Bordetella pertussis BP1192 – Exported protein

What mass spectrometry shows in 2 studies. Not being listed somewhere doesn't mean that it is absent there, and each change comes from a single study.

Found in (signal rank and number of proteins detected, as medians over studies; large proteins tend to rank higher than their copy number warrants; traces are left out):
  cultured cells	rank 250 of 1700 (2 studies, 200 to 310)

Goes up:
  Bordetella pertussis Tohama I cells grown in Stainer-Scholte medium | 50 mM MgSO4 modulating conditions vs non-modulating conditions, in wild type | 1.9× (n=5)

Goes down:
  Bordetella pertussis Tohama I cultured in Steiner-Scholte medium | hfq deletion vs wild type, both in iron-replete medium | quantified only in WT iron-replete (n=4)
  Bordetella pertussis Tohama I cultured in Steiner-Scholte medium | hfq deletion vs wild type, both in iron-depleted medium | quantified only in WT iron-depleted (n=4)